**Rattus norvegicus Cfl1 – Cofilin-1 [P45592]**

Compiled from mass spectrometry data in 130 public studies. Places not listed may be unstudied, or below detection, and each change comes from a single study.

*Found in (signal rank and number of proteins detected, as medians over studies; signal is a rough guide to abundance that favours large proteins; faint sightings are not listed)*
cerebral cortex | no. 17 of 3900 (1 study)
spleen | no. 19 of 2600 (1 study)
cultured neuronal cells | no. 37 of 6300 (1 study)
medial prefrontal cortex | no. 35 of 4500 (1 study)
cortical neurons | no. 30 of 3300 (2 studies, 14 to 47)
trigeminal ganglion | no. 48 of 4800 (1 study)
spinal cord | no. 56 of 5500 (4 studies, 39 to 100)
PC12 cells | no. 45 of 3600 (3 studies, 42 to 62)
nucleus accumbens | no. 60 of 5900 (2 studies, 54 to 66)
astrocytes | no. 40 of 2200 (2 studies, 37 to 43)
cardiac fibroblasts | no. 46 of 2800 (1 study)
frontal cortex | no. 68 of 5800 (2 studies, 62 to 73)
medial amygdala | no. 63 of 4500 (1 study)
thymus | no. 59 of 3800 (1 study)
INS-1E cells | no. 76 of 6300 (2 studies, 51 to 100)
lateral septum | no. 60 of 3800 (1 study)
hippocampus | no. 66 of 3800 (10 studies, middle half 52 to 77)
INS-1 832/13 cells | no. 61 of 3200 (1 study)
cerebellar white matter | no. 78 of 4900 (1 study)
ovary | no. 55 of 2400 (1 study)
brain | no. 66 of 3200 (9 studies, middle half 58 to 68)
cardiomyocytes | no. 70 of 3500 (4 studies, 10 to 220)
cerebellum molecular layer | no. 88 of 5100 (1 study)
lung | no. 93 of 5100 (3 studies, 74 to 100)
neurointermediate lobe of pituitary | no. 110 of 7400 (2 studies, 78 to 150)
neocortex | no. 82 of 3300 (1 study)
visual cortex | no. 63 of 1900 (1 study)
primitive heart tube | no. 130 of 7100 (1 study)
NR8383 cells | no. 97 of 3700 (2 studies, 59 to 140)
oligodendrocyte precursor cells | no. 97 of 3400 (1 study)
heart primordium | no. 140 of 7200 (1 study)
bone marrow mesenchymal stromal cells | no. 160 of 7300 (1 study)
spinal dorsal horn | no. 78 of 1700 (1 study)
testis | no. 120 of 3000 (4 studies, 110 to 150)
colon | no. 93 of 1800 (1 study)
C6 cells | no. 72 of 1100 (2 studies, 45 to 98)
RCS cells | no. 140 of 3400 (1 study)
INS-1 cells | no. 170 of 5000 (1 study)
liver microtissues | no. 74 of 880 (1 study)
left atrium | no. 190 of 5600 (1 study)
right atrium | no. 190 of 5700 (1 study)
atrial cardiomyocytes | no. 180 of 4400 (1 study)
kidney | no. 190 of 4000 (6 studies, 170 to 340)
skin | no. 92 of 780 (1 study)
cardiomyocyte-neuron co-culture | no. 170 of 2500 (1 study)
ependymal cells | no. 120 of 1100 (1 study)
NR8383 macrophages | no. 150 of 1300 (1 study)
left ventricle | no. 320 of 5400 (1 study)
glomerulus | no. 340 of 6200 (1 study)
cochlea | no. 200 of 2000 (1 study)
prostate | no. 280 of 3900 (1 study)
primary hepatocytes | no. 220 of 2200 (1 study)
retina | no. 120 of 520 (2 studies, 84 to 150)
right ventricle | no. 290 of 3200 (2 studies, 270 to 300)
blood | no. 190 of 1400 (1 study)
bronchoalveolar lavage fluid | no. 120 of 470 (1 study)
skeletal muscle | no. 300 of 2600 (2 studies, 210 to 380)
heart ventricle | no. 280 of 2100 (1 study)
periodontal ligament | no. 85 of 190 (1 study)
kidney tubules | no. 480 of 5900 (1 study)
R28 cells | no. 440 of 4200 (1 study)
liver | no. 410 of 3300 (13 studies, middle half 360 to 610)
muscle | no. 290 of 1400 (1 study)
submandibular gland | no. 520 of 4700 (1 study)
urine | no. 360 of 1900 (1 study)
heart left ventricle | no. 490 of 3300 (5 studies, 310 to 770)
gastrocnemius muscle | no. 190 of 400 (1 study)
heart | no. 440 of 2100 (14 studies, middle half 310 to 610)
plantaris muscle | no. 440 of 1100 (1 study)
Sertoli cells | no. 1000 of 4400 (1 study)
biotube graft | no. 640 of 1600 (1 study)
spermatids | no. 1100 of 4200 (1 study)
spermatocytes | no. 1400 of 4300 (1 study)

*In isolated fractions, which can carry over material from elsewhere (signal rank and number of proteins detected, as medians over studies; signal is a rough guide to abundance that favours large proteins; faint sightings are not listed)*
INS-1E cells, cytoplasm | no. 33 of 6800 (1 study)
striatum, membranes | no. 55 of 2400 (1 study)
frontal cortex, synaptosomes | no. 95 of 6700 (1 study)
NR8383 macrophages, culture medium | no. 30 of 540 (1 study)
cultured neuronal cells, culture medium | no. 75 of 2900 (1 study)
prefrontal cortex, cytosol | no. 51 of 1200 (2 studies, 50 to 52)
C6 cells, culture medium | no. 41 of 630 (1 study)
PC12 cells, culture medium | no. 66 of 1600 (2 studies, 32 to 100)
NR8383 cells, culture medium | no. 39 of 450 (1 study)
hippocampus, synaptoneurosomes | no. 140 of 3800 (1 study)
cultured neurons, membranes | no. 140 of 2300 (1 study)
prefrontal cortex, synaptosol | no. 90 of 850 (1 study)
prefrontal cortex, non-synaptic mitochondria | no. 99 of 960 (1 study)
INS-1E cells, nucleus | no. 330 of 9300 (1 study)
hippocampus, synaptosomes | no. 190 of 2100 (1 study)
prefrontal cortex, synaptosomes | no. 190 of 1800 (1 study)
outer renal cortex, depleted of abundant proteins | no. 210 of 1500 (1 study)
neonatal ventricular myocytes, culture medium | no. 180 of 620 (1 study)
INS-1E cells, membranes | no. 760 of 9300 (1 study)
cardiomyocytes, membranes and myofilaments | no. 330 of 1500 (1 study)
juxtamedullary renal cortex, depleted of abundant proteins | no. 330 of 1500 (1 study)
right ventricle, mitochondria | no. 430 of 2500 (1 study)
brain, synaptic vesicles | no. 500 of 2300 (2 studies, 400 to 600)
L6 myoblasts, membranes | no. 930 of 6200 (1 study)
liver, microsomes | no. 1300 of 5400 (1 study)

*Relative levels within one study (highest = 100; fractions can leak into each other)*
brain 100, spleen 96, lung 44, kidney 34, down to skeletal muscle 12
brain 100, kidney 48, testis 43, liver 22
fractions of INS-1E cells: cytoplasm 100, whole 30, nucleus 11, membranes 3

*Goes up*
15 days vs day of myocardial infarction, untreated, in heart tissue of rats: 2× (n=3)
pork protein diet vs casein diet, in liver of male Sprague-Dawley rats: 1.6× (n=10)

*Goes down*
ATG5 knockout vs wild type, in rat PC12 cells (total cell lysate): 1.5× (n=3)

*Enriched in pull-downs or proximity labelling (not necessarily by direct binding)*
Tent5a wild-type pull-down vs uninduced control pull-down, in anti-HA pull-downs from rat INS-1E cells: quantified only in Tent5a WT (n=4)
catalytically inactive Tent5a M1 pull-down vs uninduced control pull-down, in anti-HA pull-downs from rat INS-1E cells: quantified only in Tent5a M1 (n=4)

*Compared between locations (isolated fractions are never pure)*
synaptic vesicle fraction vs synaptosome fraction, in Rattus norvegicus brain: 11× lower (n=3)
brain vs liver, in Rattus norvegicus: 4.4× higher (n=3)
cytoplasm vs total lysate, in Rattus norvegicus INS-1E cells: 2.5× higher (n=3)
membrane fraction vs total lysate, in Rattus norvegicus INS-1E cells: 13× lower (n=3)
nucleus vs total lysate, in Rattus norvegicus INS-1E cells: 2.8× lower (n=3)
kidney vs liver, in Rattus norvegicus: 2× higher (n=3)
liver vs brain, in Rattus norvegicus: 6.4× lower (n=8, technical repeats)
testis vs liver, both fresh frozen, in Rattus norvegicus: 2.2× higher (n=4)
testis vs liver, in Rattus norvegicus: 1.9× higher (n=3)

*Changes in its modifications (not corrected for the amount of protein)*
S3 phosphorylation (P45592): DNP vs untreated, in differentiated rat L6 myotubes: 1.6× lower (n=4)
S3 phosphorylation (P45592): hyperosmotic stress vs untreated, in differentiated rat L6 myotubes: 2.9× lower (n=3)